Title: CD9 proximity proteome of human A549 lung epithelial cells after 240 minutes of TurboID biotin labelling [1-255 of 511]

TurboID, an engineered biotin ligase, was fused to the C terminus of the tetraspanin CD9 and expressed in CD9-knockout A549 human lung epithelial cells, which were then given biotin for four hours. Biotin-tagged proteins were purified on streptavidin beads and compared with pull-downs from knockout cells transiently expressing a cytosolic TurboID. CD9 acts as an organiser of membrane protein clusters and has been implicated in bacterial adhesion to epithelial cells.

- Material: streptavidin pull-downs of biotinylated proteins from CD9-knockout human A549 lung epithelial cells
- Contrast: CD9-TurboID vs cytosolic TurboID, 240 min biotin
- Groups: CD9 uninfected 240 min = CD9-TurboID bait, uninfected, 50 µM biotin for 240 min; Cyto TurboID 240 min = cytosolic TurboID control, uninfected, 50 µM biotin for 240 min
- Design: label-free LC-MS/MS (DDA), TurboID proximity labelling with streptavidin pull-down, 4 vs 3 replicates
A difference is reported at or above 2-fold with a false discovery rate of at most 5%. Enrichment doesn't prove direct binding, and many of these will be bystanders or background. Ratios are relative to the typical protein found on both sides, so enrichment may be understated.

Of 1350 proteins compared, 511 were enriched.

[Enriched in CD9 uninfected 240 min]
gene	accession	description	factor	replicates_agreeing
EPHA2	P29317	Ephrin type-A receptor 2	2100-fold	4/4
ITGA2	P17301	Integrin alpha-2	340-fold	4/4
CEMIP2	Q9UHN6	Cell surface hyaluronidase CEMIP2	320-fold	4/4
ATP2B1	P20020	Plasma membrane calcium-transporting ATPase 1	290-fold	4/4
ITGB5	P18084	Integrin beta-5	240-fold	4/4
STK10	O94804	Serine/threonine-protein kinase 10	210-fold	4/4
SLC4A7	Q9Y6M7	Sodium bicarbonate cotransporter 3	180-fold	4/4
SLC2A1	P11166	Solute carrier family 2, facilitated glucose transporter member 1	160-fold	4/4
BAIAP2L1	Q9UHR4	BAR/IMD domain-containing adapter protein 2-like 1	140-fold	4/4
CD44	P16070	CD44 antigen	100-fold	4/4
SLC30A1	Q9Y6M5	Proton-coupled zinc antiporter SLC30A1	98-fold	4/4
GPRC5A	Q8NFJ5	Retinoic acid-induced protein 3	83-fold	4/4
FLVCR1	Q9Y5Y0	Choline/ethanolamine transporter FLVCR1	80-fold	4/4
NECTIN2	Q92692	Nectin-2	73-fold	4/4
SNAP23	O00161	Synaptosomal-associated protein 23	71-fold	4/4
PPFIBP1	Q86W92	Liprin-beta-1	71-fold	4/4
FERMT2	Q96AC1	Fermitin family homolog 2	68-fold	4/4
CA12	O43570	Carbonic anhydrase 12	65-fold	4/4
PARD3	Q8TEW0	Partitioning defective 3 homolog	63-fold	4/4
ITGB1	P05556	Integrin beta-1	60-fold	4/4
IGF2R	P11717	Cation-independent mannose-6-phosphate receptor	58-fold	4/4
MYO6	Q9UM54	Unconventional myosin-VI	57-fold	4/4
OSBPL8	Q9BZF1	Oxysterol-binding protein-related protein 8	56-fold	4/4
DCBLD2	Q96PD2	Discoidin, CUB and LCCL domain-containing protein 2	54-fold	4/4
YES1	P07947	Tyrosine-protein kinase Yes	51-fold	4/4
ITGA6	P23229	Integrin alpha-6	47-fold	4/4
MPZL1	O95297	Myelin protein zero-like protein 1	42-fold	4/4
BAIAP2	Q9UQB8	BAR/IMD domain-containing adapter protein 2	39-fold	4/4
ACSL4	O60488	Long-chain-fatty-acid--CoA ligase 4	37-fold	4/4
H3C1/H3-4/H3-3A/…	P68431	Histone H3.1	37-fold	4/4
SLC3A2	P08195	Amino acid transporter heavy chain SLC3A2	34-fold	4/4
SLC7A5	Q01650	Large neutral amino acids transporter small subunit 1	32-fold	4/4
SPECC1	Q5M775	Cytospin-B	30-fold	4/4
SLC12A2	P55011	Solute carrier family 12 member 2	30-fold	4/4
ZDHHC5	Q9C0B5	Palmitoyltransferase ZDHHC5	30-fold	4/4
SLC1A5	Q15758	Neutral amino acid transporter B(0)	27-fold	4/4
H2AC14/H2AC12/H2AJ/…	Q99878	Histone H2A type 1-J	26-fold	4/4
ABCC1	P33527	Multidrug resistance-associated protein 1	25-fold	4/4
DENND4C	Q5VZ89	DENN domain-containing protein 4C	25-fold	4/4
RAI14	Q9P0K7	Ankycorbin	24-fold	4/4
DSP	P15924	Desmoplakin	24-fold	4/4
EGFR	P00533	Epidermal growth factor receptor	24-fold	4/4
EHD2	Q9NZN4	EH domain-containing protein 2	22-fold	4/4
SHB	Q15464	SH2 domain-containing adapter protein B	22-fold	4/4
CISD2	Q8N5K1	CDGSH iron-sulfur domain-containing protein 2	22-fold	4/4
POF1B	Q8WVV4	Protein POF1B	22-fold	4/4
ADAM9	Q13443	Disintegrin and metalloproteinase domain-containing protein 9	21-fold	4/4
MINK1	Q8N4C8	Misshapen-like kinase 1	21-fold	4/4
DSG2	Q14126	Desmoglein-2	20-fold	4/4
MAP4K4	O95819	Mitogen-activated protein kinase kinase kinase kinase 4	19-fold	4/4
RAB11FIP1	Q6WKZ4	Rab11 family-interacting protein 1	19-fold	4/4
EPS8	Q12929	Epidermal growth factor receptor kinase substrate 8	18-fold	4/4
PHACTR4	Q8IZ21	Phosphatase and actin regulator 4	18-fold	4/4
AHCYL1	O43865	S-adenosylhomocysteine hydrolase-like protein 1	18-fold	4/4
STIM1	Q13586	Stromal interaction molecule 1	18-fold	4/4
FABP5	Q01469	Fatty acid-binding protein 5	18-fold	4/4
EPB41L2	O43491	Band 4.1-like protein 2	17-fold	4/4
SH3BP4	Q9P0V3	SH3 domain-binding protein 4	17-fold	4/4
TBC1D10B	Q4KMP7	TBC1 domain family member 10B	16-fold	4/4
MARCKSL1	P49006	MARCKS-related protein	16-fold	4/4
RAB27B	O00194	Ras-related protein Rab-27B	16-fold	4/4
CTNND1	O60716	Catenin delta-1	16-fold	4/4
RNF121	Q9H920	E3 ubiquitin ligase RNF121	15-fold	4/4
GOPC	Q9HD26	Golgi-associated PDZ and coiled-coil motif-containing protein	13-fold	4/4
NCK1	P16333	SH2/SH3 adapter protein NCK1	13-fold	4/4
PARVA	Q9NVD7	Alpha-parvin	12-fold	4/4
SRC	P12931	Proto-oncogene tyrosine-protein kinase Src	12-fold	4/4
SCAMP1	O15126	Secretory carrier-associated membrane protein 1	12-fold	4/4
RAB11B/RAB11A	Q15907	Ras-related protein Rab-11B	11-fold	4/4
SHANK2	Q9UPX8	SH3 and multiple ankyrin repeat domains protein 2	11-fold	4/4
CAVIN1	Q6NZI2	Caveolae-associated protein 1	11-fold	4/4
ECHS1	P30084	Enoyl-CoA hydratase, mitochondrial	11-fold	4/4
GOLGA4	Q13439	Golgin subfamily A member 4	11-fold	4/4
SNAP29	O95721	Synaptosomal-associated protein 29	11-fold	4/4
ABCC3	O15438	ATP-binding cassette sub-family C member 3	11-fold	4/4
ERBIN	Q96RT1	Erbin	10-fold	4/4
NUMB	P49757	Protein numb homolog	10-fold	4/4
NF2	P35240	Merlin	10-fold	4/4
JUP	P14923	Junction plakoglobin	9.7-fold	4/4
CASK	O14936	Peripheral plasma membrane protein CASK	9.6-fold	4/4
ARG1	P05089	Arginase-1	9.1-fold	4/4
CAV1	Q03135	Caveolin-1	8.5-fold	4/4
NIBAN2	Q96TA1	Protein Niban 2	8.1-fold	4/4
YKT6	O15498	Synaptobrevin homolog YKT6	7.8-fold	4/4
FGD6	Q6ZV73	FYVE, RhoGEF and PH domain-containing protein 6	7.7-fold	4/4
CYFIP1	Q7L576	Cytoplasmic FMR1-interacting protein 1	7.6-fold	4/4
SYTL4	Q96C24	Synaptotagmin-like protein 4	7.4-fold	4/4
AP2M1	Q96CW1	AP-2 complex subunit mu	7.4-fold	4/4
CNP	P09543	2',3'-cyclic-nucleotide 3'-phosphodiesterase	7.3-fold	4/4
SEC22B	O75396	Vesicle-trafficking protein SEC22b	7.2-fold	4/4
PKP3	Q9Y446	Plakophilin-3	6.5-fold	4/4
SEPTIN11	Q9NVA2	Septin-11	6.3-fold	4/4
EHD1	Q9H4M9	EH domain-containing protein 1	6.2-fold	4/4
SNX9	Q9Y5X1	Sorting nexin-9	6.1-fold	4/4
GORASP2	Q9H8Y8	Golgi reassembly-stacking protein 2	5.9-fold	4/4
DLG1	Q12959	Disks large homolog 1	5.6-fold	4/4
NOP56	O00567	Nucleolar protein 56	5.4-fold	4/4
LBR	Q14739	Delta(14)-sterol reductase LBR	5.4-fold	4/4
AKAP12	Q02952	A-kinase anchor protein 12	5.4-fold	4/4
IQGAP1	P46940	Ras GTPase-activating-like protein IQGAP1	5.4-fold	4/4
FNBP1L	Q5T0N5	Formin-binding protein 1-like	5.3-fold	4/4
CPQ	Q9Y646	Carboxypeptidase Q	5.3-fold	4/4
CCNB1	P14635	G2/mitotic-specific cyclin-B1	5.2-fold	4/4
PAK4	O96013	Serine/threonine-protein kinase PAK 4	5.2-fold	4/4
AFDN	P55196	Afadin	5.1-fold	4/4
AP2A1	O95782	AP-2 complex subunit alpha-1	5.1-fold	4/4
RAB7A	P51149	Ras-related protein Rab-7a	5-fold	4/4
MBOAT7	Q96N66	Membrane-bound acylglycerophosphatidylinositol O-acyltransferase MBOAT7	5-fold	4/4
DOCK7	Q96N67	Dedicator of cytokinesis protein 7	4.9-fold	4/4
ITGB4	P16144	Integrin beta-4	4.8-fold	4/4
TMPO	P42167	Lamina-associated polypeptide 2, isoforms beta/gamma	4.8-fold	4/4
RAB21	Q9UL25	Ras-related protein Rab-21	4.7-fold	4/4
TDRP	Q86YL5	Testis development-related protein	4.7-fold	4/4
GNAI2	P04899	Guanine nucleotide-binding protein G(i) subunit alpha-2	4.5-fold	4/4
AHNAK	Q09666	Neuroblast differentiation-associated protein AHNAK	4.4-fold	4/4
SCD	O00767	Stearoyl-CoA desaturase	4.4-fold	4/4
SNX3	O60493	Sorting nexin-3	4.4-fold	4/4
VNN1	O95497	Pantetheinase	4.4-fold	4/4
EMD	P50402	Emerin	4.3-fold	4/4
BLMH	Q13867	Bleomycin hydrolase	4.3-fold	4/4
BASP1	P80723	Brain acid soluble protein 1	4.2-fold	4/4
PTPN1	P18031	Tyrosine-protein phosphatase non-receptor type 1	4.1-fold	4/4
KIDINS220	Q9ULH0	Kinase D-interacting substrate of 220 kDa	4-fold	4/4
TOR1AIP1	Q5JTV8	Torsin-1A-interacting protein 1	4-fold	4/4
MYO1E	Q12965	Unconventional myosin-Ie	3.9-fold	4/4
RAC1/RAC2/RAC3	P63000	Ras-related C3 botulinum toxin substrate 1	3.9-fold	4/4
CAPZB	P47756	F-actin-capping protein subunit beta	3.9-fold	4/4

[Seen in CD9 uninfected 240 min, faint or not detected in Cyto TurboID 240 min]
gene_name	protein_id	protein	replicates_detected
CD9	P21926	CD9 antigen	4/4
PTPRJ	Q12913	Receptor-type tyrosine-protein phosphatase eta	4/4
ITGA3	P26006	Integrin alpha-3	4/4
SLC6A6	P31641	Sodium- and chloride-dependent taurine transporter	4/4
PODXL	O00592	Podocalyxin	4/4
OCLN	Q16625	Occludin	4/4
SCARB1	Q8WTV0	Scavenger receptor class B member 1	4/4
AMIGO2	Q86SJ2	Amphoterin-induced protein 2	4/4
IGSF3	O75054	Immunoglobulin superfamily member 3	4/4
TSPAN15	O95858	Tetraspanin-15	4/4
SLC16A3	O15427	Monocarboxylate transporter 4	4/4
CD99	P14209	CD99 antigen	4/4
PLXNA1	Q9UIW2	Plexin-A1	4/4
GPRC5C	Q9NQ84	G-protein coupled receptor family C group 5 member C	4/4
NRP1	O14786	Neuropilin-1	4/4
NECTIN3	Q9NQS3	Nectin-3	4/4
RELL1	Q8IUW5	RELT-like protein 1	4/4
NEO1	Q92859	Neogenin	4/4
ROR1	Q01973	Inactive tyrosine-protein kinase transmembrane receptor ROR1	4/4
SLC26A2	P50443	Sulfate transporter	4/4
CXADR	P78310	Coxsackievirus and adenovirus receptor	4/4
SLC39A10	Q9ULF5	Zinc transporter ZIP10	4/4
GJA1	P17302	Gap junction alpha-1 protein	4/4
VANGL1	Q8TAA9	Vang-like protein 1	4/4
EPHB2	P29323	Ephrin type-B receptor 2	4/4
ECT2	Q9H8V3	Protein ECT2	4/4
SLC38A2	Q96QD8	Sodium-coupled neutral amino acid symporter 2	4/4
CDC42EP4	Q9H3Q1	Cdc42 effector protein 4	4/4
ITGA5	P08648	Integrin alpha-5	4/4
RHPN2	Q8IUC4	Rhophilin-2	4/4
CD151	P48509	CD151 antigen	4/4
BSG	P35613	Basigin	4/4
KIRREL1	Q96J84	Kin of IRRE-like protein 1	4/4
SIRPA/SIRPB1	P78324	Tyrosine-protein phosphatase non-receptor type substrate 1	4/4
MRC2	Q9UBG0	C-type mannose receptor 2	4/4
RHBDF2	Q6PJF5	Inactive rhomboid protein 2	4/4
SNAP25	P60880	Synaptosomal-associated protein 25	4/4
RAB23	Q9ULC3	Ras-related protein Rab-23	4/4
SLC39A14	Q15043	Metal cation symporter ZIP14	4/4
CDCA3	Q99618	Cell division cycle-associated protein 3	4/4
EPB41L4B	Q9H329	Band 4.1-like protein 4B	4/4
ALCAM	Q13740	CD166 antigen	4/4
NRP2	O60462	Neuropilin-2	4/4
CD46	P15529	Membrane cofactor protein	4/4
DCBLD1	Q8N8Z6	Discoidin, CUB and LCCL domain-containing protein 1	4/4
CDCP1	Q9H5V8	CUB domain-containing protein 1	4/4
SLC12A7	Q9Y666	Solute carrier family 12 member 7	4/4
VAMP3	Q15836	Vesicle-associated membrane protein 3	4/4
PKP4	Q99569	Plakophilin-4	4/4
ZDHHC20	Q5W0Z9	Palmitoyltransferase ZDHHC20	4/4
DOCK10	Q96BY6	Dedicator of cytokinesis protein 10	4/4
ANO6	Q4KMQ2	Anoctamin-6	4/4
MCAM	P43121	Cell surface glycoprotein MUC18	4/4
PACSIN2	Q9UNF0	Protein kinase C and casein kinase substrate in neurons protein 2	4/4
ANTXR1	Q9H6X2	Anthrax toxin receptor 1	4/4
HLA-C	P10321	HLA class I histocompatibility antigen, C alpha chain	4/4
SLC16A1	P53985	Monocarboxylate transporter 1	4/4
CDC42EP1	Q00587	Cdc42 effector protein 1	4/4
TMEM132A	Q24JP5	Transmembrane protein 132A	4/4
RFTN1	Q14699	Raftlin	4/4
PLD1	Q13393	Phospholipase D1	4/4
MARK3	P27448	MAP/microtubule affinity-regulating kinase 3	4/4
PLSCR3	Q9NRY6	Phospholipid scramblase 3	4/4
ABCC2	Q92887	ATP-binding cassette sub-family C member 2	4/4
CD99L2	Q8TCZ2	CD99 antigen-like protein 2	4/4
ADAM17	P78536	Disintegrin and metalloproteinase domain-containing protein 17	4/4
AGAP1	Q9UPQ3	Arf-GAP with GTPase, ANK repeat and PH domain-containing protein 1	4/4
DAG1	Q14118	Dystroglycan 1	4/4
RALA	P11233	Ras-related protein Ral-A	4/4
SDC1	P18827	Syndecan-1	4/4
CPNE8	Q86YQ8	Copine-8	4/4
MPP1	Q00013	55 kDa erythrocyte membrane protein	4/4
GABRA5	P31644	Gamma-aminobutyric acid receptor subunit alpha-5	4/4
RALB	P11234	Ras-related protein Ral-B	4/4
RAB11FIP2	Q7L804	Rab11 family-interacting protein 2	4/4
PDE8A	O60658	High affinity cAMP-specific and IBMX-insensitive 3',5'-cyclic phosphodiesterase 8A	4/4
THBD	P07204	Thrombomodulin	4/4
TFRC	P02786	Transferrin receptor protein 1	4/4
USP6NL	Q92738	USP6 N-terminal-like protein	4/4
NCCRP1	Q6ZVX7	F-box only protein 50	4/4
NHSL3	Q9P206	NHS-like protein 3	4/4
SYTL2	Q9HCH5	Synaptotagmin-like protein 2	4/4
ABCC5	O15440	ATP-binding cassette sub-family C member 5	4/4
EFNB1	P98172	Ephrin-B1	4/4
SGCE	O43556	Epsilon-sarcoglycan	4/4
MARK2	Q7KZI7	Serine/threonine-protein kinase MARK2	4/4
SLC2A3/SLC2A14	P11169	Solute carrier family 2, facilitated glucose transporter member 3	4/4
PLEKHO2	Q8TD55	Pleckstrin homology domain-containing family O member 2	4/4
CDC42BPA	Q5VT25	Serine/threonine-protein kinase MRCK alpha	4/4
SOCS6	O14544	Suppressor of cytokine signaling 6	4/4
LRP8	Q14114	Low-density lipoprotein receptor-related protein 8	4/4
LGALS7	P47929	Galectin-7	4/4
DEPDC1B	Q8WUY9	DEP domain-containing protein 1B	4/4
CPD	O75976	Carboxypeptidase D	4/4
ACTA1	P68133	Actin, alpha skeletal muscle	4/4
CADM4	Q8NFZ8	Cell adhesion molecule 4	4/4
SLC19A1	P41440	Reduced folate transporter	4/4
LRP6	O75581	Low-density lipoprotein receptor-related protein 6	4/4
GULP1	Q9UBP9	PTB domain-containing engulfment adapter protein 1	4/4
DAPK1	P53355	Death-associated protein kinase 1	4/4
NRG1	Q02297	Pro-neuregulin-1, membrane-bound isoform	4/4
ATP7A	Q04656	Copper-transporting ATPase 1	4/4
PPFIBP2	Q8ND30	Liprin-beta-2	4/4
SLC39A6	Q13433	Zinc transporter ZIP6	4/4
CAV2	P51636	Caveolin-2	4/4
SPINT2	O43291	Kunitz-type protease inhibitor 2	4/4
GABRB3	P28472	Gamma-aminobutyric acid receptor subunit beta-3	4/4
CD276	Q5ZPR3	CD276 antigen	4/4
H2BC21/H2BC3/H2BC17/…	Q16778	Histone H2B type 2-E	4/4
S1PR3	Q99500	Sphingosine 1-phosphate receptor 3	4/4
CADM1	Q9BY67	Cell adhesion molecule 1	4/4
IFNGR1	P15260	Interferon gamma receptor 1	4/4
ADGRG6	Q86SQ4	Adhesion G-protein coupled receptor G6	4/4
EPB41L5	Q9HCM4	Band 4.1-like protein 5	4/4
PTPN14	Q15678	Tyrosine-protein phosphatase non-receptor type 14	4/4
IL6ST	P40189	Interleukin-6 receptor subunit beta	4/4
SLC5A3	P53794	Sodium/myo-inositol cotransporter	4/4
PLPP3	O14495	Phospholipid phosphatase 3	4/4
PALS1	Q8N3R9	Protein PALS1	4/4
EPHB4	P54760	Ephrin type-B receptor 4	4/4
PEAK1	Q9H792	Inactive tyrosine-protein kinase PEAK1	4/4
STOM	P27105	Stomatin	4/4
PTPRB	P23467	Receptor-type tyrosine-protein phosphatase beta	4/4
LYN	P07948	Tyrosine-protein kinase Lyn	4/4
FMNL1	O95466	Formin-like protein 1	4/4
SLC1A4	P43007	Neutral amino acid transporter A	4/4
STXBP3	O00186	Syntaxin-binding protein 3	4/4
HLA-H	P01893	Putative HLA class I histocompatibility antigen, alpha chain H	4/4

With the longer labelling window the list still centres on the cell surface: EPHA2, integrins α2, α3, α6, β1, β4 and β5, CD44, the tight-junction protein occludin, PARD3, the SNARE SNAP23 and another tetraspanin, TSPAN15. Endosomal and trafficking factors such as RAB11FIP5, OCRL and myosin VI also rise, which may reflect CD9 passing through recycling compartments during the four hours. As with any proximity labelling, enrichment indicates nearness and not necessarily direct interaction.